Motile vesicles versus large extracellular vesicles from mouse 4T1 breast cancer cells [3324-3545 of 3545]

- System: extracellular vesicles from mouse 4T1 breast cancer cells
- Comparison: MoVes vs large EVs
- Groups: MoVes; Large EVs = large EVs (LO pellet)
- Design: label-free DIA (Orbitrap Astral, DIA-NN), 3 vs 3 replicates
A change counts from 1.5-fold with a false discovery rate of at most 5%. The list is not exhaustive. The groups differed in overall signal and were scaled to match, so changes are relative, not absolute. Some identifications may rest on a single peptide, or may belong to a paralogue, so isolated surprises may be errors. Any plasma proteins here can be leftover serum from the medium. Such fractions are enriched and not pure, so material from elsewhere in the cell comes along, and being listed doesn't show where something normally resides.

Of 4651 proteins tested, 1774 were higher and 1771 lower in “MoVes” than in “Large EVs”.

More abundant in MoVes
- Daglb Diacylglycerol lipase-beta: 1.7-fold, 3/3 agree
- Eif4h Eukaryotic translation initiation factor 4H: 1.7-fold, 3/3 agree
- Cr1l Complement component receptor 1-like protein: 1.7-fold, 3/3 agree
- Cotl1 Coactosin-like protein: 1.7-fold, 3/3 agree
- Smpd1 Sphingomyelin phosphodiesterase: 1.7-fold, 3/3 agree
- Rnf11 RING finger protein 11: 1.7-fold, 3/3 agree
- Slc38a2 Sodium-coupled neutral amino acid symporter 2: 1.7-fold, 3/3 agree
- Afg3l2 Mitochondrial inner membrane m-AAA protease component AFG3L2: 1.7-fold, 3/3 agree
- Bckdha 2-oxoisovalerate dehydrogenase subunit alpha, mitochondrial: 1.7-fold, 3/3 agree
- Smurf2 E3 ubiquitin-protein ligase SMURF2: 1.7-fold, 3/3 agree
- Pycr2 Pyrroline-5-carboxylate reductase 2: 1.7-fold, 3/3 agree
- Hk1 Hexokinase-1: 1.7-fold, 3/3 agree
- Tollip Toll-interacting protein: 1.7-fold, 3/3 agree
- Dlg3 Disks large homolog 3: 1.7-fold, 3/3 agree
- Tjp2 Tight junction protein 2: 1.7-fold, 3/3 agree
- Acadm Medium-chain specific acyl-CoA dehydrogenase, mitochondrial: 1.7-fold, 3/3 agree
- Mon1a Vacuolar fusion protein MON1 homolog A: 1.7-fold, 3/3 agree
- Prc1 Protein regulator of cytokinesis 1: 1.7-fold, 3/3 agree
- Sts Steryl-sulfatase: 1.7-fold, 3/3 agree
- Dgat1 Diacylglycerol O-acyltransferase 1: 1.7-fold, 3/3 agree
- Ubqln2 Ubiquilin-2: 1.7-fold, 3/3 agree
- Skt Sickle tail protein: 1.7-fold, 3/3 agree
- Nit1 Deaminated glutathione amidase: 1.7-fold, 3/3 agree
- Erg28 Ergosterol biosynthetic protein 28 homolog: 1.7-fold, 3/3 agree
- Timm10 Mitochondrial import inner membrane translocase subunit Tim10: 1.7-fold, 3/3 agree
- Ephb3 Ephrin type-B receptor 3: 1.7-fold, 3/3 agree
- Idh3a Isocitrate dehydrogenase [NAD] subunit alpha, mitochondrial: 1.7-fold, 3/3 agree
- Stard3 StAR-related lipid transfer protein 3: 1.7-fold, 3/3 agree
- Agpat2 1-acyl-sn-glycerol-3-phosphate acyltransferase beta: 1.7-fold, 3/3 agree
- Dip2b Disco-interacting protein 2 homolog B: 1.7-fold, 3/3 agree
- Slc9a6 Sodium/hydrogen exchanger 6: 1.7-fold, 3/3 agree
- Csnk1g1 Casein kinase I isoform gamma-1: 1.7-fold, 3/3 agree
- Abcb8 Mitochondrial potassium channel ATP-binding subunit: 1.7-fold, 3/3 agree
- Plscr1 Phospholipid scramblase 1: 1.7-fold, 3/3 agree
- Ak4 Adenylate kinase 4, mitochondrial: 1.7-fold, 3/3 agree
- Erlec1 Endoplasmic reticulum lectin 1: 1.7-fold, 3/3 agree
- Steap1 STEAP1 protein: 1.7-fold, 3/3 agree
- Rb1cc1 RB1-inducible coiled-coil protein 1: 1.7-fold, 3/3 agree
- Man2a2 Alpha-mannosidase 2x: 1.7-fold, 3/3 agree
- Idh3g Isocitrate dehydrogenase [NAD] subunit gamma 1, mitochondrial: 1.7-fold, 3/3 agree
- Mcam Cell surface glycoprotein MUC18: 1.7-fold, 3/3 agree
- Plau Urokinase-type plasminogen activator: 1.7-fold, 3/3 agree
- Tatdn1 Deoxyribonuclease TATDN1: 1.7-fold, 3/3 agree
- Tmem106a Transmembrane protein 106A: 1.7-fold, 3/3 agree
- Epb41 Protein 4.1: 1.7-fold, 3/3 agree
- Cab39l Calcium-binding protein 39-like: 1.6-fold, 3/3 agree
- Fscn1 Fascin: 1.6-fold, 3/3 agree
- Guf1 Translation factor Guf1, mitochondrial: 1.6-fold, 3/3 agree
- Get1 Guided entry of tail-anchored proteins factor 1: 1.6-fold, 3/3 agree
- Ppox Protoporphyrinogen oxidase: 1.6-fold, 3/3 agree
- Mcfd2 Multiple coagulation factor deficiency protein 2 homolog: 1.6-fold, 3/3 agree
- Gnb1 Guanine nucleotide-binding protein G(I)/G(S)/G(T) subunit beta-1: 1.6-fold, 3/3 agree
- Gk Glycerol kinase: 1.6-fold, 3/3 agree
- Micos13 MICOS complex subunit MIC13: 1.6-fold, 3/3 agree
- H2-Q8 H-2 class I histocompatibility antigen, Q8 alpha chain: 1.6-fold, 3/3 agree
- Aldh7a1 Alpha-aminoadipic semialdehyde dehydrogenase: 1.6-fold, 3/3 agree
- Taf5l TAF5-like RNA polymerase II p300/CBP-associated factor-associated factor 65 kDa subunit 5L: 1.6-fold, 3/3 agree
- Rasa3 Ras GTPase-activating protein 3: 1.6-fold, 3/3 agree
- Slc2a1 Solute carrier family 2, facilitated glucose transporter member 1: 1.6-fold, 3/3 agree
- Htatip2 Protein HTATIP2: 1.6-fold, 3/3 agree
- Vangl1 Vang-like protein 1: 1.6-fold, 3/3 agree
- Arhgap26 Rho GTPase-activating protein 26: 1.6-fold, 2/2 agree
- Slc23a2 Solute carrier family 23 member 2: 1.6-fold, 3/3 agree
- Mpzl1 Myelin protein zero-like protein 1: 1.6-fold, 3/3 agree
- Slc5a6 Sodium-dependent multivitamin transporter: 1.6-fold, 3/3 agree
- Paox Peroxisomal N(1)-acetyl-spermine/spermidine oxidase: 1.6-fold, 3/3 agree
- Rsu1 Ras suppressor protein 1: 1.6-fold, 3/3 agree
- Myg1 MYG1 exonuclease: 1.6-fold, 3/3 agree
- Agpat4 1-acyl-sn-glycerol-3-phosphate acyltransferase delta: 1.6-fold, 3/3 agree
- Cux1 Protein CASP: 1.6-fold, 3/3 agree
- Magi1 Membrane-associated guanylate kinase, WW and PDZ domain-containing protein 1: 1.6-fold, 3/3 agree
- Fah Fumarylacetoacetase: 1.6-fold, 3/3 agree
- Tmed3 Transmembrane emp24 domain-containing protein 3: 1.6-fold, 3/3 agree
- Nectin4 Nectin-4: 1.6-fold, 3/3 agree
- Pip4p1 Type 1 phosphatidylinositol 4,5-bisphosphate 4-phosphatase: 1.6-fold, 3/3 agree
- Sh3bgrl Adapter Sh3bgrl: 1.6-fold, 3/3 agree
- Itgb4 Integrin beta-4: 1.6-fold, 3/3 agree
- Lsr Lipolysis-stimulated lipoprotein receptor: 1.6-fold, 3/3 agree
- Fam107b Protein FAM107B: 1.6-fold, 3/3 agree
- Inpp5a Inositol polyphosphate-5-phosphatase A: 1.6-fold, 3/3 agree
- Dhcr7 7-dehydrocholesterol reductase: 1.6-fold, 3/3 agree
- Vma21 Vacuolar ATPase assembly integral membrane protein Vma21: 1.6-fold, 3/3 agree
- Slc12a2 Solute carrier family 12 member 2: 1.6-fold, 3/3 agree
- Slc5a3 Sodium/myo-inositol cotransporter: 1.5-fold, 3/3 agree
- Plcb3 1-phosphatidylinositol 4,5-bisphosphate phosphodiesterase beta-3: 1.5-fold, 3/3 agree
- Slc1a4 Neutral amino acid transporter A: 1.5-fold, 3/3 agree
- Grk6 G protein-coupled receptor kinase 6: 1.5-fold, 3/3 agree
- Pgrmc1 Membrane-associated progesterone receptor component 1: 1.5-fold, 3/3 agree
- Srgap3 SLIT-ROBO Rho GTPase-activating protein 3: 1.5-fold, 2/2 agree
- Alcam CD166 antigen: 1.5-fold, 3/3 agree
- Gipc1 PDZ domain-containing protein GIPC1: 1.5-fold, 3/3 agree
- Tbl2 Transducin beta-like protein 2: 1.5-fold, 2/2 agree
- Dut Deoxyuridine 5'-triphosphate nucleotidohydrolase: 1.5-fold, 3/3 agree
- Igf1r Insulin-like growth factor 1 receptor: 1.5-fold, 3/3 agree
- Acp3 Prostatic acid phosphatase: 1.5-fold, 3/3 agree
- Nrp1 Neuropilin-1: 1.5-fold, 3/3 agree
- Sccpdh Saccharopine dehydrogenase-like oxidoreductase: 1.5-fold, 3/3 agree
- Mpst 3-mercaptopyruvate sulfurtransferase: 1.5-fold, 3/3 agree
- Retreg3 Reticulophagy regulator 3: 1.5-fold, 3/3 agree
- Pdzd11 PDZ domain-containing protein 11: 1.5-fold, 3/3 agree
- Jak2 Tyrosine-protein kinase JAK2: 1.5-fold, 3/3 agree
- Slc27a4 Long-chain fatty acid transport protein 4: 1.5-fold, 3/3 agree
- Thbs1 Thrombospondin-1: 1.5-fold, 3/3 agree
- Vmp1 Vacuole membrane protein 1: 1.5-fold, 3/3 agree
- Pip4p2 Type 2 phosphatidylinositol 4,5-bisphosphate 4-phosphatase: 1.5-fold, 3/3 agree
- Angptl2 Angiopoietin-related protein 2: 1.5-fold, 3/3 agree

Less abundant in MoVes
- Pdcd10 Programmed cell death protein 10: 1.7-fold, 3/3 agree
- Elmo2 Engulfment and cell motility protein 2: 1.7-fold, 2/2 agree
- Gnai3 Guanine nucleotide-binding protein G(i) subunit alpha-3: 1.7-fold, 3/3 agree
- Slc4a11 Solute carrier family 4 member 11: 1.7-fold, 3/3 agree
- Arvcf Splicing regulator ARVCF: 1.7-fold, 3/3 agree
- Camk2g Calcium/calmodulin-dependent protein kinase type II subunit gamma: 1.7-fold, 3/3 agree
- Polr2a DNA-directed RNA polymerase II subunit RPB1: 1.7-fold, 3/3 agree
- Arl8b ADP-ribosylation factor-like protein 8B: 1.7-fold, 3/3 agree
- Rdh14 Retinol dehydrogenase 14: 1.7-fold, 3/3 agree
- Mtarc2 Mitochondrial amidoxime reducing component 2: 1.7-fold, 3/3 agree
- Pdlim2 PDZ and LIM domain protein 2: 1.7-fold, 3/3 agree
- Setd6 N-lysine methyltransferase SETD6: 1.7-fold, 2/2 agree
- Dis3l2 DIS3-like exonuclease 2: 1.7-fold, 3/3 agree
- Cdipt CDP-diacylglycerol--inositol 3-phosphatidyltransferase: 1.7-fold, 3/3 agree
- Otud7b OTU domain-containing protein 7B: 1.7-fold, 3/3 agree
- Atp6v1d V-type proton ATPase subunit D: 1.7-fold, 3/3 agree
- Arpc1b Actin-related protein 2/3 complex subunit 1B: 1.7-fold, 3/3 agree
- Psmb6 Proteasome subunit beta type-6: 1.7-fold, 3/3 agree
- Cdv3 Protein CDV3: 1.7-fold, 3/3 agree
- Plcg1 1-phosphatidylinositol 4,5-bisphosphate phosphodiesterase gamma-1: 1.7-fold, 3/3 agree
- Dsg2 Desmoglein-2: 1.7-fold, 3/3 agree
- Abcc1 Multidrug resistance-associated protein 1: 1.7-fold, 3/3 agree
- Eepd1 Endonuclease/exonuclease/phosphatase family domain-containing protein 1: 1.7-fold, 2/2 agree
- Atp6v1c1 V-type proton ATPase subunit C 1: 1.7-fold, 3/3 agree
- Uchl3 Ubiquitin carboxyl-terminal hydrolase isozyme L3: 1.7-fold, 3/3 agree
- Tpcn1 Two pore calcium channel protein 1: 1.7-fold, 3/3 agree
- Ccdc47 PAT complex subunit CCDC47: 1.7-fold, 3/3 agree
- Tmco1 Calcium load-activated calcium channel: 1.7-fold, 3/3 agree
- Ube2v1 Ubiquitin-conjugating enzyme E2 variant 1: 1.7-fold, 3/3 agree
- Lamtor2 Ragulator complex protein LAMTOR2: 1.7-fold, 3/3 agree
- Vps28 Vacuolar protein sorting-associated protein 28 homolog: 1.7-fold, 3/3 agree
- Pkn2 Serine/threonine-protein kinase N2: 1.6-fold, 3/3 agree
- Pak1 Serine/threonine-protein kinase PAK 1: 1.6-fold, 3/3 agree
- Sipa1l3 Signal-induced proliferation-associated 1-like protein 3: 1.6-fold, 2/2 agree
- Rab9a Ras-related protein Rab-9A: 1.6-fold, 3/3 agree
- Coro1b Coronin-1B: 1.6-fold, 3/3 agree
- Plekhf2 Pleckstrin homology domain-containing family F member 2: 1.6-fold, 2/2 agree
- Ptpre Receptor-type tyrosine-protein phosphatase epsilon: 1.6-fold, 3/3 agree
- Pak4 Serine/threonine-protein kinase PAK 4: 1.6-fold, 3/3 agree
- Spp1 Osteopontin: 1.6-fold, 3/3 agree
- Gpat3 Glycerol-3-phosphate acyltransferase 3: 1.6-fold, 2/2 agree
- Ctdspl CTD small phosphatase-like protein: 1.6-fold, 3/3 agree
- Ptgr2 Prostaglandin reductase 2: 1.6-fold, 2/2 agree
- Hsd17b11 Estradiol 17-beta-dehydrogenase 11: 1.6-fold, 3/3 agree
- Ufc1 Ubiquitin-fold modifier-conjugating enzyme 1: 1.6-fold, 2/2 agree
- Pkp3 Plakophilin-3: 1.6-fold, 3/3 agree
- Shc1 SHC-transforming protein 1: 1.6-fold, 3/3 agree
- Mark2 Serine/threonine-protein kinase MARK2: 1.6-fold, 3/3 agree
- Wasf2 Actin-binding protein WASF2: 1.6-fold, 3/3 agree
- Cyth2 Cytohesin-2: 1.6-fold, 3/3 agree
- Arf2 ADP-ribosylation factor 2: 1.6-fold, 3/3 agree
- Oxsr1 Serine/threonine-protein kinase OSR1: 1.6-fold, 3/3 agree
- Sh3bp4 SH3 domain-binding protein 4: 1.6-fold, 3/3 agree
- Serpinb5 Serpin B5: 1.6-fold, 3/3 agree
- Usp46 Ubiquitin carboxyl-terminal hydrolase 46: 1.6-fold, 3/3 agree
- Prkag2 5'-AMP-activated protein kinase subunit gamma-2: 1.6-fold, 3/3 agree
- H60b Histocompatibility antigen 60b: 1.6-fold, 3/3 agree
- Tapt1 Transmembrane anterior posterior transformation protein 1: 1.6-fold, 3/3 agree
- Ywhaq 14-3-3 protein theta: 1.6-fold, 3/3 agree
- Lrrc57 Leucine-rich repeat-containing protein 57: 1.6-fold, 3/3 agree
- Sec61a1 Protein transport protein Sec61 subunit alpha isoform 1: 1.6-fold, 3/3 agree
- Aldoa Fructose-bisphosphate aldolase A: 1.6-fold, 3/3 agree
- Fkbp4 Peptidyl-prolyl cis-trans isomerase FKBP4: 1.6-fold, 3/3 agree
- Far1 Fatty acyl-CoA reductase 1: 1.6-fold, 3/3 agree
- Faf1 FAS-associated factor 1: 1.6-fold, 3/3 agree
- Ube2n Ubiquitin-conjugating enzyme E2 N: 1.6-fold, 3/3 agree
- Nudt16l1 Tudor-interacting repair regulator protein: 1.6-fold, 3/3 agree
- Mark3 MAP/microtubule affinity-regulating kinase 3: 1.6-fold, 3/3 agree
- Gnpda1 Glucosamine-6-phosphate deaminase 1: 1.6-fold, 3/3 agree
- Ccs Copper chaperone for superoxide dismutase: 1.6-fold, 3/3 agree
- Napa Alpha-soluble NSF attachment protein: 1.6-fold, 3/3 agree
- Psma5 Proteasome subunit alpha type-5: 1.6-fold, 3/3 agree
- Pex14 Peroxisomal membrane protein PEX14: 1.6-fold, 3/3 agree
- Ctdsp1 Carboxy-terminal domain RNA polymerase II polypeptide A small phosphatase 1: 1.6-fold, 3/3 agree
- Rab35 Ras-related protein Rab-35: 1.6-fold, 3/3 agree
- Cert1 Ceramide transfer protein: 1.6-fold, 3/3 agree
- Marcksl1 MARCKS-related protein: 1.6-fold, 3/3 agree
- Dagla Diacylglycerol lipase-alpha: 1.6-fold, 3/3 agree
- Ube2k Ubiquitin-conjugating enzyme E2 K: 1.6-fold, 3/3 agree
- Pgam1 Phosphoglycerate mutase 1: 1.6-fold, 3/3 agree
- Mindy3 Ubiquitin carboxyl-terminal hydrolase MINDY-3: 1.6-fold, 3/3 agree
- Spast Spastin: 1.6-fold, 3/3 agree
- Dock9 Dedicator of cytokinesis protein 9: 1.6-fold, 3/3 agree
- Cc2d1a Coiled-coil and C2 domain-containing protein 1A: 1.6-fold, 3/3 agree
- Plk1 Serine/threonine-protein kinase PLK1: 1.6-fold, 3/3 agree
- Prom2 Prominin-2: 1.6-fold, 3/3 agree
- Gramd4 GRAM domain-containing protein 4: 1.6-fold, 3/3 agree
- Pgd 6-phosphogluconate dehydrogenase, decarboxylating: 1.6-fold, 3/3 agree
- Pkp2 Plakophilin-2: 1.6-fold, 3/3 agree
- Immt MICOS complex subunit Mic60: 1.6-fold, 3/3 agree
- Vps4b Vacuolar protein sorting-associated protein 4B: 1.6-fold, 3/3 agree
- Rptor Regulatory-associated protein of mTOR: 1.5-fold, 2/2 agree
- Ppp1r12b Protein phosphatase 1 regulatory subunit 12B: 1.5-fold, 3/3 agree
- Psma4 Proteasome subunit alpha type-4: 1.5-fold, 3/3 agree
- Ppp5c Serine/threonine-protein phosphatase 5: 1.5-fold, 3/3 agree
- Zpr1 Zinc finger protein ZPR1: 1.5-fold, 3/3 agree
- Cask Peripheral plasma membrane protein CASK: 1.5-fold, 3/3 agree
- Epb41l5 Band 4.1-like protein 5: 1.5-fold, 3/3 agree
- Rgs19 Regulator of G-protein signaling 19: 1.5-fold, 3/3 agree
- Tbca Tubulin-specific chaperone A: 1.5-fold, 3/3 agree
- Unc45a Protein unc-45 homolog A: 1.5-fold, 2/2 agree
- Fnbp1 Formin-binding protein 1: 1.5-fold, 3/3 agree
- Cnnm3 Metal transporter CNNM3: 1.5-fold, 3/3 agree
- Mroh1 Maestro heat-like repeat-containing protein family member 1: 1.5-fold, 3/3 agree
- Bmp1 Bone morphogenetic protein 1: 1.5-fold, 3/3 agree
- Thoc5 THO complex subunit 5 homolog: 1.5-fold, 3/3 agree
- Stk38 Serine/threonine-protein kinase 38: 1.5-fold, 3/3 agree
- Wwp2 NEDD4-like E3 ubiquitin-protein ligase WWP2: 1.5-fold, 3/3 agree
- Ldha L-lactate dehydrogenase A chain: 1.5-fold, 3/3 agree
- Dctpp1 dCTP pyrophosphatase 1: 1.5-fold, 2/2 agree
- Pltp Phospholipid transfer protein: 1.5-fold, 3/3 agree
- Rhob Rho-related GTP-binding protein RhoB: 1.5-fold, 3/3 agree
- Ube2l3 Ubiquitin-conjugating enzyme E2 L3: 1.5-fold, 3/3 agree
- Dglucy D-glutamate cyclase, mitochondrial: 1.5-fold, 3/3 agree
- Rp2 Protein XRP2: 1.5-fold, 3/3 agree
- Rad23b UV excision repair protein RAD23 homolog B: 1.5-fold, 3/3 agree